**Sus scrofa GOLM1 – Golgi membrane protein 1**

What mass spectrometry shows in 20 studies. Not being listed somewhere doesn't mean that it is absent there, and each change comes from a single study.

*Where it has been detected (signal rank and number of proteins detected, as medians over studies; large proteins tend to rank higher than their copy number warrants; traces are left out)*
* anterior pituitary cells: #240 of 6400 (1 study)
* cecum: #200 of 3500 (1 study)
* distal colon: #230 of 3200 (1 study)
* blood plasma: #170 of 1000 (1 study)
* cerebrospinal fluid: #160 of 740 (1 study)
* proximal colon: #440 of 3500 (1 study)
* stomach pylorus: #520 of 3000 (1 study)
* blood serum: #190 of 320 (1 study)
* granulosa cells: #920 of 3700 (2 studies, 420 to 1400)
* endometrium: #1100 of 5100 (1 study)
* pancreatic ductal organoids: #1400 of 8300 (1 study)
* breast: #770 of 2200 (1 study)
* stomach fundus: #1100 of 2400 (1 study)
* duodenum: #1600 of 3500 (1 study)
* IPEC-J2 cells: #1300 of 2000 (1 study)
* ileum: #1700 of 3300 (1 study)
* lung: #2600 of 4600 (1 study)
* pituitary gland: #3400 of 6400 (1 study)
* right atrium: #3300 of 5200 (1 study)
* pancreas: #3800 of 6500 (2 studies, 3600 to 4100)
* lung: #3900 of 6100 (1 study)

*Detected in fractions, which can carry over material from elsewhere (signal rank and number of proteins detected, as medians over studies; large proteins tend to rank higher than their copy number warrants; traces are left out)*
* gastric parietal cells, stimulation-associated vesicles: #49 of 2400 (1 study)
* gastric parietal cells, tubulovesicles: #220 of 2400 (1 study)
* blood plasma, depleted of abundant proteins: #160 of 1100 (1 study)
* seminal plasma, extracellular vesicles: #180 of 1200 (1 study)

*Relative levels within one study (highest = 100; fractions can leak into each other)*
* distal colon 100, proximal colon 72, jejunum 52